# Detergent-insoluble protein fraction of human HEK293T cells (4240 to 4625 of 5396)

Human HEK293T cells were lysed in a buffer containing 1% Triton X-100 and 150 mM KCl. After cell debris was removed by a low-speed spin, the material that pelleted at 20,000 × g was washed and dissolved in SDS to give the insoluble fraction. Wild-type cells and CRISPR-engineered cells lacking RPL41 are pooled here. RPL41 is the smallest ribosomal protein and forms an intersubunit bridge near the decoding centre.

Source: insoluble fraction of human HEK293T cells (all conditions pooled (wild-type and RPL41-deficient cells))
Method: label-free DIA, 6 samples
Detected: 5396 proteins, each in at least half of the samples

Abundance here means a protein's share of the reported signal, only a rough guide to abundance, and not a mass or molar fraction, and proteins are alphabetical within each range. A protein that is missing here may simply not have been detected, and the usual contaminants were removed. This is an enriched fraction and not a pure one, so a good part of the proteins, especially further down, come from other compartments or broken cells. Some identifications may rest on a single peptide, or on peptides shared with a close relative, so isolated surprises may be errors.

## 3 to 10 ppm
Symbol,Description,Usual location
AAR2,Protein AAR2 homolog,
ABCB8,Mitochondrial potassium channel ATP-binding subunit,mitochondrion
ABHD17B,Alpha/beta hydrolase domain-containing protein 17B,cell membrane and recycling endosome membrane
ABL2,Tyrosine-protein kinase ABL2,cytoplasm and cytoskeleton
ACD,Adrenocortical dysplasia protein homolog,nucleus and chromosome
ACSS3,"Acyl-CoA synthetase short-chain family member 3, mitochondrial",mitochondrion
ADISSP,Adipose-secreted signaling protein,secreted
AFAP1,Actin filament-associated protein 1,cytoplasm and cytoskeleton
AFAP1L1,Actin filament-associated protein 1-like 1,cytoplasm and cell projection
AFF1,AF4/FMR2 family member 1,nucleus
AFG1L,AFG1-like ATPase,mitochondrion
AGFG1,Arf-GAP domain and FG repeat-containing protein 1,nucleus and cytoplasmic vesicle
AGPAT4,1-acyl-sn-glycerol-3-phosphate acyltransferase delta,endoplasmic reticulum
ALDH16A1,Aldehyde dehydrogenase family 16 member A1,
ANKRD26,Ankyrin repeat domain-containing protein 26,
ANKS1A,Ankyrin repeat and SAM domain-containing protein 1A,cytoplasm and cell projection
ANKZF1,tRNA endonuclease ANKZF1,cytoplasm
ANTXR1,Anthrax toxin receptor 1,cell membrane and cell projection
ANXA4,Annexin A4,zymogen granule membrane
AP3S1,AP-3 complex subunit sigma-1,Golgi and cytoplasmic vesicle membrane
APOBEC3F,DNA dC->dU-editing enzyme APOBEC-3F,cytoplasm and p-body
APTX,Aprataxin,nucleus and nucleoplasm
ARFGEF1,Brefeldin A-inhibited guanine nucleotide-exchange protein 1,cytoplasm and perinuclear region
ARFGEF2,Brefeldin A-inhibited guanine nucleotide-exchange protein 2,cytoplasm and membrane
ARHGAP22,Rho GTPase-activating protein 22,cytoplasm and nucleus
ARHGEF1,Rho guanine nucleotide exchange factor 1,cytoplasm and membrane
ARMC8,Armadillo repeat-containing protein 8,nucleus and cytoplasm
ARPIN,Arpin,cell projection and lamellipodium
ATF6B,Cyclic AMP-dependent transcription factor ATF-6 beta,endoplasmic reticulum and nucleus
ATG13,Autophagy-related protein 13,cytoplasm and cytosol
ATG16L1,Autophagy-related protein 16-1,cytoplasm and preautophagosomal structure membrane
ATP6AP2,Renin receptor,endoplasmic reticulum and lysosome
ATP6V1F,V-type proton ATPase subunit F,cytoplasmic vesicle and secretory vesicle
AURKA,Aurora kinase A,cytoplasm and cytoskeleton
B3GAT3,Galactosylgalactosylxylosylprotein 3-beta-glucuronosyltransferase 3,Golgi
BBS7,BBSome complex member BBS7,cell projection and cilium membrane
BDP1,Transcription factor TFIIIB component B'' homolog,nucleus
BIRC6,Dual E2 ubiquitin-conjugating enzyme/E3 ubiquitin-protein ligase BIRC6,Golgi and endosome
BLVRA,Biliverdin reductase A,cytoplasm and cytosol
BTAF1,TATA-binding protein-associated factor 172,nucleus
BTBD2,BTB/POZ domain-containing protein 2,cytoplasm
C15orf39,Uncharacterized protein C15orf39,
C1orf43,Protein C1orf43,membrane and Golgi
C1orf52,UPF0690 protein C1orf52,
C2CD5,C2 domain-containing protein 5,cytoplasmic vesicle membrane and cytoplasm
C2orf49,Ashwin,nucleus
C3orf33,Protein C3orf33,membrane and secreted
CALD1,Caldesmon,cytoplasm and cytoskeleton
CASQ1,Calsequestrin-1,endoplasmic reticulum and sarcoplasmic reticulum
CBL,E3 ubiquitin-protein ligase CBL,cytoplasm and cell membrane
CC2D2A,Coiled-coil and C2 domain-containing protein 2A,cytoplasm and cytoskeleton
CCDC34,Coiled-coil domain-containing protein 34,cell projection and cilium
CCDC43,Coiled-coil domain-containing protein 43,
CCDC66,Coiled-coil domain-containing protein 66,cytoplasm and cytoskeleton
CCNT1,Cyclin-T1,nucleus
CCS,Copper chaperone for superoxide dismutase,cytoplasm
CDK10,Cyclin-dependent kinase 10,cytoplasm and cytoskeleton
CDKAL1,Threonylcarbamoyladenosine tRNA methylthiotransferase,endoplasmic reticulum
CENATAC,Centrosomal AT-AC splicing factor,cytoplasm and cytoskeleton
CEP44,Centrosomal protein of 44 kDa,cytoplasm and cytoskeleton
CEP89,Centrosomal protein of 89 kDa,cytoplasm and cytosol
CERT1,Ceramide transfer protein,cytoplasm and Golgi
CHCHD1,Small ribosomal subunit protein mS37,mitochondrion and nucleus
CHD9,Chromodomain-helicase-DNA-binding protein 9,cytoplasm and nucleus
CISD3,"CDGSH iron-sulfur domain-containing protein 3, mitochondrial",mitochondrion
CNK3/IPCEF1/CNKSR3,CNK3/IPCEF1 fusion protein,
CNOT2,CCR4-NOT transcription complex subunit 2,cytoplasm and nucleus
CNOT6L,CCR4-NOT transcription complex subunit 6-like,cytoplasm and nucleus
CNPY2,Protein canopy homolog 2,endoplasmic reticulum
CNTLN,Centlein,cytoplasm and cytoskeleton
CNTROB,Centrobin,cytoplasm and cytoskeleton
COA3,"Cytochrome c oxidase assembly factor 3 homolog, mitochondrial",mitochondrion
COG1,Conserved oligomeric Golgi complex subunit 1,Golgi
COG8,Conserved oligomeric Golgi complex subunit 8,Golgi
COQ8B,"Atypical kinase COQ8B, mitochondrial",mitochondrion and cytoplasm
COX15,Heme A synthase COX15,mitochondrion
CRCP,DNA-directed RNA polymerase III subunit RPC9,nucleus and cell membrane
CRLF3,Cytokine receptor-like factor 3,cytoplasm
CRYZ,Quinone oxidoreductase,cytoplasm
CTNNAL1,Alpha-catulin,cytoplasm and cytoskeleton
DDX11L8,Putative ATP-dependent DNA helicase DDX11-like protein 8,nucleus and nucleolus
DENND2C,DENN domain-containing protein 2C,
DEPDC1,DEP domain-containing protein 1A,nucleus
DGKZ,Diacylglycerol kinase zeta,nucleus and cytoplasm
DIP2B,Disco-interacting protein 2 homolog B,cell projection and dendrite
DIS3L2,DIS3-like exonuclease 2,cytoplasm and p-body
DLX5/DLX2,Homeobox protein DLX-5,nucleus
DNA2,DNA replication ATP-dependent helicase/nuclease DNA2,nucleus and mitochondrion
DNAJB9,DnaJ homolog subfamily B member 9,endoplasmic reticulum
DNAJC30,"DnaJ homolog subfamily C member 30, mitochondrial",mitochondrion
DPCD,Protein DPCD,
DSC2,Desmocollin-2,cell membrane and cell junction
DTNB/DTNA,Dystrobrevin beta,cytoplasm and postsynaptic density
EDEM3,ER degradation-enhancing alpha-mannosidase-like protein 3,endoplasmic reticulum
EEA1,Early endosome antigen 1,cytoplasm and early endosome membrane
EIF2D,Eukaryotic translation initiation factor 2D,cytoplasm
EME1,Structure-specific endonuclease subunit EME1,nucleus and nucleolus
EPC2,Enhancer of polycomb homolog 2,nucleus
ERMP1,Endoplasmic reticulum metallopeptidase 1,endoplasmic reticulum
ESRRG,Estrogen-related receptor gamma,nucleus
EXOC6,Exocyst complex component 6,cytoplasm and perinuclear region
EXOC8,Exocyst complex component 8,cytoplasm and perinuclear region
F10,Coagulation factor X,secreted
FAM3C,Protein FAM3C,secreted and cytoplasmic vesicle
FAM83D,Protein FAM83D,cytoplasm and cytoskeleton
FAR2,Fatty acyl-CoA reductase 2,peroxisome
FDFT1,Squalene synthase,endoplasmic reticulum
FGF2,Fibroblast growth factor 2,secreted and nucleus
FHOD1,FH1/FH2 domain-containing protein 1,cytoplasm and cytoskeleton
FIBP,Acidic fibroblast growth factor intracellular-binding protein,nucleus and endomembrane system
FIS1,Mitochondrial fission 1 protein,mitochondrion and peroxisome
FKBP14,Peptidyl-prolyl cis-trans isomerase FKBP14,endoplasmic reticulum
FKBP7,Peptidyl-prolyl cis-trans isomerase FKBP7,endoplasmic reticulum
FLT1,Vascular endothelial growth factor receptor 1,cell membrane and endosome
FRYL,Protein furry homolog-like,
GAB1,GRB2-associated-binding protein 1,
GALK1,Galactokinase,
GBE1,"1,4-alpha-glucan-branching enzyme",
GCLC,Glutamate--cysteine ligase catalytic subunit,
GET1,Guided entry of tail-anchored proteins factor 1,endoplasmic reticulum
GGA3,ADP-ribosylation factor-binding protein GGA3,Golgi and endosome membrane
GID8,Glucose-induced degradation protein 8 homolog,cytoplasm and nucleus
GINM1,Glycoprotein integral membrane protein 1,membrane
GM2A,Ganglioside GM2 activator,lysosome
GMPPA,Mannose-1-phosphate guanylyltransferase regulatory subunit alpha,cytoplasm
GOT1,"Aspartate aminotransferase, cytoplasmic",cytoplasm
GPATCH11,G patch domain-containing protein 11,chromosome and centromere
GRK3,G protein-coupled receptor kinase 3,postsynapse and presynapse
GTF2H1,General transcription factor IIH subunit 1,nucleus
GZF1,GDNF-inducible zinc finger protein 1,cytoplasm and nucleus
H1-6,Histone H1t,nucleus and chromosome
H6PD,GDH/6PGL endoplasmic bifunctional protein,endoplasmic reticulum
HAO2/HAO1,2-Hydroxyacid oxidase 2,peroxisome
HDAC1,Histone deacetylase 1,nucleus
HDAC6,Protein deacetylase HDAC6,cytoplasm and cytoskeleton
HDHD3,Haloacid dehalogenase-like hydrolase domain-containing protein 3,
HINT1,Adenosine 5'-monophosphoramidase HINT1,cytoplasm and nucleus
HMGN2,Non-histone chromosomal protein HMG-17,nucleus and cytoplasm
HMMR,Hyaluronan mediated motility receptor,cell surface and cytoplasm
HOXA10,Homeobox protein Hox-A10,nucleus
HOXB8,Homeobox protein Hox-B8,nucleus
HOXD11,Homeobox protein Hox-D11,nucleus
HPS3,BLOC-2 complex member HPS3,cytoplasm and cytosol
HPS6,BLOC-2 complex member HPS6,microsome membrane and cytoplasm
HS6ST2,Heparan-sulfate 6-O-sulfotransferase 2,membrane
HSPA12A,Heat shock 70 kDa protein 12A,cytoplasm and nucleus
HTATIP2,Protein HTATIP2,cytoplasm
HTRA2,"Serine protease HTRA2, mitochondrial",mitochondrion and endoplasmic reticulum
HYPK,Huntingtin-interacting protein K,nucleus and cytoplasm
IFT122,Intraflagellar transport protein 122 homolog,cell projection and cilium
IFT56,Intraflagellar transport protein 56,cell projection and cilium
IFT74,Intraflagellar transport protein 74 homolog,cell projection and cilium
INO80,Chromatin-remodeling ATPase INO80,cytoplasm and nucleus
INO80B,INO80 complex subunit B,nucleus and nucleolus
INTS10,Integrator complex subunit 10,nucleus
INTS6,Integrator complex subunit 6,nucleus and chromosome
ISOC1,Isochorismatase domain-containing protein 1,
JAGN1,Protein jagunal homolog 1,endoplasmic reticulum
JRKL,Jerky protein homolog-like,nucleus
KIF3A,Kinesin-like protein KIF3A,cytoplasm and cytoskeleton
KLF13,Krueppel-like factor 13,nucleus
KLF5,Krueppel-like factor 5,nucleus
KLHL18,Kelch-like protein 18,
KLHL9,Kelch-like protein 9,
KRT7,"Keratin, type II cytoskeletal 7",cytoplasm
LANCL1,Glutathione S-transferase LANCL1,cytoplasm and cell membrane
LCLAT1,Lysocardiolipin acyltransferase 1,endoplasmic reticulum
LIAT1,Protein LIAT1,nucleus and nucleolus
LPCAT2,Lysophosphatidylcholine acyltransferase 2,endoplasmic reticulum and Golgi
LPGAT1,Acyl-CoA:lysophosphatidylglycerol acyltransferase 1,endoplasmic reticulum
LRIG3,Leucine-rich repeats and immunoglobulin-like domains protein 3,cell membrane and cytoplasmic vesicle membrane
LRRFIP1,Leucine-rich repeat flightless-interacting protein 1,nucleus and cytoplasm
LRRFIP2,Leucine-rich repeat flightless-interacting protein 2,
LUM,Lumican,secreted and extracellular space
MAP2K2,Dual specificity mitogen-activated protein kinase kinase 2,cytoplasm and membrane
MAP2K4,Dual specificity mitogen-activated protein kinase kinase 4,cytoplasm and nucleus
MAP3K7,Mitogen-activated protein kinase kinase kinase 7,cytoplasm and cell membrane
MAP4K5,Mitogen-activated protein kinase kinase kinase kinase 5,cytoplasm
MARCKSL1,MARCKS-related protein,cytoplasm and cytoskeleton
MCRS1,Microspherule protein 1,nucleus and nucleolus
MDM1,Nuclear protein MDM1,nucleus and cytoplasm
MEAK7,MTOR-associated protein MEAK7,membrane and cytoplasm
MED15,Mediator of RNA polymerase II transcription subunit 15,cytoplasm and nucleus
MED18,Mediator of RNA polymerase II transcription subunit 18,nucleus
MED23,Mediator of RNA polymerase II transcription subunit 23,nucleus
METTL16,RNA N(6)-adenosine-methyltransferase METTL16,nucleus and cytoplasm
MGAT1,"Alpha-1,3-mannosyl-glycoprotein 2-beta-N-acetylglucosaminyltransferase",Golgi and cytoplasm
MGST1,Microsomal glutathione S-transferase 1,endoplasmic reticulum and mitochondrion
MICU1,"Calcium uptake protein 1, mitochondrial",mitochondrion
MICU2,"Calcium uptake protein 2, mitochondrial",mitochondrion
MID1,E3 ubiquitin-protein ligase Midline-1,cytoplasm and cytoskeleton
MIEF1,Mitochondrial ribosome and complex I assembly factor AltMIEF1,mitochondrion
MIER3,Mesoderm induction early response protein 3,nucleus
MMAA,"Methylmalonic aciduria type A protein, mitochondrial",mitochondrion and cytoplasm
MPC2,Mitochondrial pyruvate carrier 2,mitochondrion
MPP7,MAGUK p55 subfamily member 7,membrane and lateral cell membrane
MPV17L2,Mpv17-like protein 2,membrane and mitochondrion
MRPS18A,Large ribosomal subunit protein mL66,mitochondrion
MRTFB,Myocardin-related transcription factor B,nucleus
MTHFS,5-formyltetrahydrofolate cyclo-ligase,cytoplasm
MTMR14,"Phosphatidylinositol-3,5-bisphosphate 3-phosphatase MTMR14",cytoplasm
MUL1,Mitochondrial ubiquitin ligase activator of NFKB 1,mitochondrion and peroxisome
MVK,Mevalonate kinase,cytoplasm and peroxisome
NBAS,NBAS subunit of NRZ tethering complex,cytoplasm and endoplasmic reticulum
NCBP2AS2,Protein NCBP2AS2,
NCOR1,Nuclear receptor corepressor 1,nucleus
NDFIP1,NEDD4 family-interacting protein 1,endosome membrane and Golgi
NELFB,Negative elongation factor B,nucleus
NF1,Neurofibromin,nucleus and nucleolus
NFKB1,Nuclear factor NF-kappa-B p105 subunit,cytoplasm and nucleus
NIPSNAP3A,Protein NipSnap homolog 3A,cytoplasm and cytosol
NKAPD1,Uncharacterized protein NKAPD1,
NOS1AP,Carboxyl-terminal PDZ ligand of neuronal nitric oxide synthase protein,cell projection and filopodium
NOTCH3,Neurogenic locus notch homolog protein 3,cell membrane and nucleus
NRIP1,Nuclear receptor-interacting protein 1,nucleus
NSFL1C,NSFL1 cofactor p47,nucleus and Golgi
NUB1,NEDD8 ultimate buster 1,nucleus
NUDT11,Diphosphoinositol polyphosphate phosphohydrolase 3-beta,cytoplasm
NUF2,Kinetochore protein Nuf2,nucleus and chromosome
OGFOD3,2-oxoglutarate and iron-dependent oxygenase domain-containing protein 3,membrane
OS9,Protein OS-9,endoplasmic reticulum
OSBPL3,Oxysterol-binding protein-related protein 3,endoplasmic reticulum and cytoplasm
OSGEP,tRNA N6-adenosine threonylcarbamoyltransferase,cytoplasm and nucleus
PAK3/PAK1,Serine/threonine-protein kinase PAK 3,cytoplasm
PALM,Paralemmin-1,cell membrane and cell projection
PAPOLA,Poly(A) polymerase alpha,cytoplasm and nucleus
PAPOLG,Poly(A) polymerase gamma,nucleus
PARK7,Parkinson disease protein 7,cell membrane and cytoplasm
PBX1,Pre-B-cell leukemia transcription factor 1,nucleus
PCF11,Pre-mRNA cleavage complex 2 protein Pcf11,nucleus
PDAP1,28 kDa heat- and acid-stable phosphoprotein,
PDSS1,All trans-polyprenyl-diphosphate synthase PDSS1,mitochondrion
PDXP,Chronophin,cytoplasm and cytosol
PEF1,Peflin,cytoplasm and endoplasmic reticulum
PEX1,Peroxisomal ATPase PEX1,cytoplasm and cytosol
PEX11B,Peroxisomal membrane protein 11B,peroxisome
PFDN6,Prefoldin subunit 6,
PGAP4,GPI-N-acetylgalactosamine transferase PGAP4,Golgi
PHAX,Phosphorylated adapter RNA export protein,nucleus and nucleoplasm
PHF12,PHD finger protein 12,nucleus
PIAS1,E3 SUMO-protein ligase PIAS1,nucleus and pml body
PIN4,Peptidyl-prolyl cis-trans isomerase NIMA-interacting 4,nucleus and nucleolus
PIR,Pirin,nucleus and cytoplasm
PKN1,Serine/threonine-protein kinase N1,cytoplasm and nucleus
PLBD1,Phospholipase B-like 1,lysosome
PLEKHF2,Pleckstrin homology domain-containing family F member 2,early endosome membrane and endoplasmic reticulum
PLEKHO1,Pleckstrin homology domain-containing family O member 1,cell membrane and nucleus
PLIN3,Perilipin-3,lipid droplet and endosome membrane
PM20D2,Xaa-Arg dipeptidase,
PMF1,Polyamine-modulated factor 1,nucleus and chromosome
PNMA8A,Paraneoplastic antigen-like protein 8A,
POLQ,DNA polymerase theta,nucleus and chromosome
POLR2D,DNA-directed RNA polymerase II subunit RPB4,nucleus
POLR2J,DNA-directed RNA polymerase II subunit RPB11-a,nucleus
POLR3F,DNA-directed RNA polymerase III subunit RPC6,nucleus
POTEJ,POTE ankyrin domain family member J,
POU2F2/POU2F1/POU2F3,"POU domain, class 2, transcription factor 2",cytoplasm and nucleus
PPP1R12B,Protein phosphatase 1 regulatory subunit 12B,cytoplasm and cytoskeleton
PPP2R5E,Serine/threonine-protein phosphatase 2A 56 kDa regulatory subunit epsilon isoform,cytoplasm
PPP4R3A,Serine/threonine-protein phosphatase 4 regulatory subunit 3A,cytoplasm and cytoskeleton
PPRC1,Peroxisome proliferator-activated receptor gamma coactivator-related protein 1,nucleus
PRCC,Proline-rich protein PRCC,nucleus
PRELID1,"PRELI domain-containing protein 1, mitochondrial",mitochondrion
PROCR,Endothelial protein C receptor,membrane
PRR12,Proline-rich protein 12,nucleus and postsynaptic density
PTPRA,Receptor-type tyrosine-protein phosphatase alpha,cell membrane and cell junction
PTPRK,Receptor-type tyrosine-protein phosphatase kappa,cell junction and adherens junction
PXN,Paxillin,cytoplasm and cytoskeleton
Q6ZSR9,Uncharacterized protein FLJ45252,
QSOX2,Sulfhydryl oxidase 2,membrane and secreted
RAB11FIP1,Rab11 family-interacting protein 1,recycling endosome and cytoplasmic vesicle
RAB8A,Ras-related protein Rab-8A,cell membrane and Golgi
RANBP3,Ran-binding protein 3,cytoplasm and nucleus
RANBP6,Ran-binding protein 6,cytoplasm and nucleus
RAPGEF6,Rap guanine nucleotide exchange factor 6,cytoplasm and cell membrane
RAPH1,Ras-associated and pleckstrin homology domains-containing protein 1,cell membrane and cell projection
RBFA,"Putative ribosome-binding factor A, mitochondrial",mitochondrion
RIOX2,Ribosomal oxygenase 2,nucleus and nucleolus
RMND1,Required for meiotic nuclear division protein 1 homolog,mitochondrion
RNF123,E3 ubiquitin-protein ligase RNF123,cytoplasm
RNF6,E3 ubiquitin-protein ligase RNF6,nucleus and cytoplasm
ROBO1,Roundabout homolog 1,cell membrane and cell projection
RPTOR,Regulatory-associated protein of mTOR,lysosome and cytoplasm
SAMD4B,Protein Smaug homolog 2,cytoplasm and nucleus
SCAF8,SR-related and CTD-associated factor 8,nucleus
SCARB1,Scavenger receptor class B member 1,cell membrane and membrane
SCGB2A1,Mammaglobin-B,secreted
SCLT1,Sodium channel and clathrin linker 1,cytoplasm and cytoskeleton
SCMH1,Polycomb protein SCMH1,nucleus
SCPEP1,Retinoid-inducible serine carboxypeptidase,secreted
SCRN1,Secernin-1,cytoplasm
SELENOS,Selenoprotein S,endoplasmic reticulum and cytoplasm
SEPTIN6,Septin-6,cytoplasm and cytoskeleton
SF3B5,Splicing factor 3B subunit 5,nucleus
SGTB,Small glutamine-rich tetratricopeptide repeat-containing protein beta,
SIRT3,"NAD-dependent protein deacetylase sirtuin-3, mitochondrial",mitochondrion
SIRT5,"NAD-dependent protein deacylase sirtuin-5, mitochondrial",mitochondrion and cytoplasm
SIVA1,Apoptosis regulatory protein Siva,cytoplasm and nucleus
SIX1,Homeobox protein SIX1,nucleus and cytoplasm
SKA3,Spindle and kinetochore-associated protein 3,cytoplasm and cytoskeleton
SLC25A16,Solute carrier family 25 member 16,mitochondrion
SLC25A21,Mitochondrial 2-oxodicarboxylate carrier,mitochondrion
SLF1,SMC5-SMC6 complex localization factor protein 1,nucleus and cytoplasm
SLMAP,Sarcolemmal membrane-associated protein,cell membrane and sarcolemma
SMARCAL1,SWI/SNF-related matrix-associated actin-dependent regulator of chromatin subfamily A-like protein 1,nucleus
SNX17,Sorting nexin-17,cytoplasm and early endosome
SOAT1,Sterol O-acyltransferase 1,endoplasmic reticulum
SRC,Proto-oncogene tyrosine-protein kinase Src,cell membrane and mitochondrion
SREBF2,Sterol regulatory element-binding protein 2,endoplasmic reticulum and Golgi
SSH1,Protein phosphatase Slingshot homolog 1,cytoplasm and cytoskeleton
SSR3,Translocon-associated protein subunit gamma,endoplasmic reticulum
STAM,Signal transducing adapter molecule 1,cytoplasm and early endosome membrane
STK35,Serine/threonine-protein kinase 35,nucleus and nucleolus
STK4,Serine/threonine-protein kinase 4,cytoplasm and nucleus
SUDS3,Sin3 histone deacetylase corepressor complex component SDS3,nucleus
SUN2,SUN domain-containing protein 2,nucleus and endosome membrane
TAB1,TGF-beta-activated kinase 1 and MAP3K7-binding protein 1,cytoplasm and cytosol
TADA1,Transcriptional adapter 1,nucleus
TADA2B,Transcriptional adapter 2-beta,nucleus
TAF7,Transcription initiation factor TFIID subunit 7,nucleus
TATDN2,3'-5' RNA nuclease TATDN2,nucleus
TBX18,T-box transcription factor TBX18,nucleus
TBX2,T-box transcription factor TBX2,nucleus
TENT4A,Terminal nucleotidyltransferase 4A,cytoplasm and nucleus
TERF1,Telomeric repeat-binding factor 1,nucleus and cytoplasm
TET1,Methylcytosine dioxygenase TET1,nucleus and chromosome
TFAP4,Transcription factor AP-4,nucleus
TINF2,TERF1-interacting nuclear factor 2,nucleus and chromosome
TM9SF1,Transmembrane 9 superfamily member 1,lysosome and cytoplasmic vesicle
TMED1,Transmembrane emp24 domain-containing protein 1,cell membrane and endoplasmic reticulum
TMED7,Transmembrane emp24 domain-containing protein 7,endoplasmic reticulum and Golgi
TMED8,Protein TMED8,
TMEM115,Transmembrane protein 115,Golgi
TMEM183A,Transmembrane protein 183A,membrane
TMEM59,Transmembrane protein 59,late endosome membrane and lysosome
TMLHE,"Trimethyllysine dioxygenase, mitochondrial",mitochondrion
TNFRSF10B,Tumor necrosis factor receptor superfamily member 10B,membrane
TNNI2,"Troponin I, fast skeletal muscle",
TPD52,Tumor protein D52,
TRAF2,TNF receptor-associated factor 2,cytoplasm
TRAFD1,TRAF-type zinc finger domain-containing protein 1,
TRIM32,E3 ubiquitin-protein ligase TRIM32,cytoplasm and mitochondrion
TRIM56,E3 ubiquitin-protein ligase TRIM56,cytoplasm
TRIP6,Thyroid receptor-interacting protein 6,cytoplasm and cytoskeleton
TRPS1,Zinc finger transcription factor Trps1,nucleus
TTI1,TELO2-interacting protein 1 homolog,cytoplasm
TUT1,Speckle targeted PIP5K1A-regulated poly(A) polymerase,nucleus and nucleolus
TUT4,Terminal uridylyltransferase 4,nucleus and cytoplasm
TUT7,Terminal uridylyltransferase 7,cytoplasm
TXNRD1,"Thioredoxin reductase 1, cytoplasmic",cytoplasm and nucleus
UBAC1,Ubiquitin-associated domain-containing protein 1,cytoplasm
UBE3A,Ubiquitin-protein ligase E3A,cytoplasm and nucleus
UBE4A,Ubiquitin conjugation factor E4 A,cytoplasm
UFD1,Ubiquitin recognition factor in ER-associated degradation protein 1,nucleus and cytoplasm
UFSP2,Ufm1-specific protease 2,endoplasmic reticulum and cytoplasm
UGCG,Ceramide glucosyltransferase,Golgi
USP27X/USP22,Ubiquitin carboxyl-terminal hydrolase 27,cytoplasm and cytosol
VANGL2,Vang-like protein 2,cell membrane
WASF2,Actin-binding protein WASF2,cytoplasm and cytoskeleton
WDFY1,WD repeat and FYVE domain-containing protein 1,early endosome
WDR13,WD repeat-containing protein 13,nucleus
WDR83,WD repeat domain-containing protein 83,cytoplasm and lysosome
WDR88,WD repeat-containing protein 88,
WWP1,NEDD4-like E3 ubiquitin-protein ligase WWP1,cytoplasm and cell membrane
XIAP,E3 ubiquitin-protein ligase XIAP,cytoplasm and nucleus
YIF1A,Protein YIF1A,endoplasmic reticulum and Golgi
ZBED5,Zinc finger BED domain-containing protein 5,
ZBTB1,Zinc finger and BTB domain-containing protein 1,nucleus and nucleoplasm
ZBTB5,Zinc finger and BTB domain-containing protein 5,nucleus
ZC2HC1A,Zinc finger C2HC domain-containing protein 1A,
ZCCHC24,Zinc finger CCHC domain-containing protein 24,
ZNF142,Zinc finger protein 142,nucleus
ZNF174,Zinc finger protein 174,nucleus
ZNF200,Zinc finger protein 200,nucleus
ZNF250,Zinc finger protein 250,nucleus
ZNF277,Zinc finger protein 277,nucleus
ZNF317,Zinc finger protein 317,nucleus
ZNF385A,Zinc finger protein 385A,cytoplasm and nucleus
ZNF420,Zinc finger protein 420,nucleus
ZNF446,Zinc finger protein 446,nucleus
ZNF503,Zinc finger protein 503,nucleus
ZNF574,Zinc finger protein 574,nucleus
ZNF721,Zinc finger protein 721,nucleus
ZNF770,Zinc finger protein 770,nucleus
ZSCAN21,Zinc finger and SCAN domain-containing protein 21,nucleus
ZSWIM9,Uncharacterized protein ZSWIM9,